== EMB2761 (Threonine--tRNA ligase, chloroplastic/mitochondrial 2) in Arabidopsis thaliana ==

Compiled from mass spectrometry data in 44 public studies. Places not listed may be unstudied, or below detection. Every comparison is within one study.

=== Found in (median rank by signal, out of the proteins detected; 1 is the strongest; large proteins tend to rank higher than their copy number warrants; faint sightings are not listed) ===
* rosette [rank 920 of 3100 (4 studies, 800 to 1400)]
* leaf [rank 1100 of 3000 (9 studies, middle half 1000 to 1200)]
* seedling [rank 1300 of 4200 (16 studies, middle half 1000 to 1500)]
* shoot [rank 1500 of 4400 (5 studies, 1200 to 1900)]
* leaf epidermis (Arabidopsis thaliana with Fusarium graminearum) [rank 1500 of 3600 (1 study)]
* seedling (Arabidopsis thaliana with Actinacidiphila bryophytorum) [rank 1200 of 2400 (1 study)]
* seedling (Arabidopsis thaliana with Actinacidiphila cocklensis) [rank 1300 of 2400 (1 study)]
* cell suspension culture [rank 1800 of 4800 (1 study)]
* leaf epidermis [rank 1700 of 3700 (1 study)]
* whole plant [rank 2200 of 4600 (5 studies, 920 to 4300)]
* root [rank 4300 of 6600 (3 studies, 2800 to 4600)]
* seed [rank 4900 of 7800 (1 study)]

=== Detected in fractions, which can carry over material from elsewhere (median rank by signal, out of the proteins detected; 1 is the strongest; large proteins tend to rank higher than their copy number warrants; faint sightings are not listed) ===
* cell suspension culture, soluble fraction [rank 1600 of 6000 (1 study)]

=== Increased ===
* imbibed (48 h) vs after-ripened seeds, monosomal fraction [seeds of Arabidopsis thaliana accession Col-0]: 3.1× (n=3)
* clpc1 mutant vs wild type [seedlings of Arabidopsis thaliana Col-0]: 1.9× (n=3)
* 24 h white light vs 0 h (etiolated) [whole seedlings of Arabidopsis thaliana Col-0 grown 3 days in the dark]: 1.6× (n=3)
* 48 h white light vs 0 h (etiolated) [whole seedlings of Arabidopsis thaliana Col-0 grown 3 days in the dark]: 2.7× (n=3)
* 72 h white light vs 0 h (etiolated) [whole seedlings of Arabidopsis thaliana Col-0 grown 3 days in the dark]: 4× (n=3)
* 96 h white light vs 0 h (etiolated) [whole seedlings of Arabidopsis thaliana Col-0 grown 3 days in the dark]: 4× (n=3)

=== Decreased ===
* Cvi-0 vs Col-0, imbibed seeds, monosomal fraction [seeds of Arabidopsis thaliana accession Cvi-0 vs seeds of Arabidopsis thaliana accession Col-0]: 3.2× (n=3)
* 150 mM NaCl for 2 days vs untreated, in Col-0 [seedlings of Arabidopsis thaliana Col-0]: 2.2× (n=3)
* lincomycin vs untreated, in gun1-102 mutant [6-day-old Arabidopsis thaliana gun1-102 mutant seedlings]: 3.7× (n=3)
* carbon starvation vs control with carbon [Arabidopsis thaliana Col-0 plants]: 2.5× (n=4)
* nitrogen starvation vs control with nitrogen [Arabidopsis thaliana Col-0 plants]: 38× (n=4)
* carbon starvation vs control with carbon, in atg5 knockout [Arabidopsis thaliana plants]: 3.3× (n=4)
* nitrogen starvation vs control with nitrogen, in atg5 knockout [Arabidopsis thaliana plants]: 22× (n=4); this study has 4 more such comparisons

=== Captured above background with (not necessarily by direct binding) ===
* SWP73B-YFP pull-down vs YFP-only control [anti-GFP pull-downs from three-week-old Arabidopsis thaliana plants]: quantified only in SWP73B bait (n=6)
* pri-miR159a stem-loop RNA pull-down vs empty beads [streptavidin bead pull-downs of nucleoplasmic extracts from aerial parts of 14-day-old Arabidopsis thaliana Col-0 plants]: 2× (n=4)